Protein TMEPAI (Pmepa1), Mus musculus

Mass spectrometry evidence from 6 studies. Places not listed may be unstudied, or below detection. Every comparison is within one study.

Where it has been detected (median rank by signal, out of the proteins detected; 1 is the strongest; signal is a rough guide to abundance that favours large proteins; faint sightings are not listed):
  pancreatic cancer cells — no. 4300 of 7100 (1 study)
  embryonic fibroblasts — no. 4900 of 7700 (3 studies, 3400 to 5800)
  podocytes — no. 5100 of 7400 (1 study)

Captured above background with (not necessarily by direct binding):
  anti-HA pull-downs from immortalized mouse embryonic fibroblasts; LysoTag lysosome IP vs mock IP, wild-type VPS35: 12× (n=6)
  anti-HA pull-downs from immortalized mouse embryonic fibroblasts; LysoTag lysosome IP vs mock IP, VPS35 D620N: 12× (n=6)
  anti-HA pull-downs from homozygous VPS35 D620N knock-in mouse embryonic fibroblasts; LysoTag lysosome IP vs mock IP: 7.4× (n=6)
  anti-GFP pull-downs from mouse mCCD cortical collecting duct cells; Nedd4-2-GFP pull-down vs GFP alone, both treated with MG132 and chloroquine for 4 h: quantified only in Nedd4-2-GFP (n=3)